RLTPR (CARMIL2) affinity purification from mouse CD4+ T cells after 10 min of pervanadate

RLTPR (CARMIL2) is a T-cell scaffold protein needed for CD28-dependent costimulation through CARD11 (CARMA1). One-Strep-tagged RLTPR was purified with Strep-Tactin from expanded mouse CD4+ T cells treated for 10 min with pervanadate, which inhibits tyrosine phosphatases and drives broad tyrosine phosphorylation. Untagged wild-type CD4+ T cells treated identically serve as the background control.

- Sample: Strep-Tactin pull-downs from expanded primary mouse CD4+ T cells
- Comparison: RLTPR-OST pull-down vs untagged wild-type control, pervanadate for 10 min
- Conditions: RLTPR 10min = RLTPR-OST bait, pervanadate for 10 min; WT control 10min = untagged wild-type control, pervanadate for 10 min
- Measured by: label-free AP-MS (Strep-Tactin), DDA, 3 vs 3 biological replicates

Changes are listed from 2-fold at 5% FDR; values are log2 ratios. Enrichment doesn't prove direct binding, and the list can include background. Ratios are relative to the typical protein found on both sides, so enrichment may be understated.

Of 801 proteins tested, 1 was enriched.

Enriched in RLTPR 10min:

| gene | protein id | description | log2 ratio | same direction in |
| --- | --- | --- | --- | --- |
| Carmil2 | Q3V3V9 | Capping protein, Arp2/3 and myosin-I linker protein 2 | +8.4 | 3/3 |

The bait itself is strongly enriched at this time point.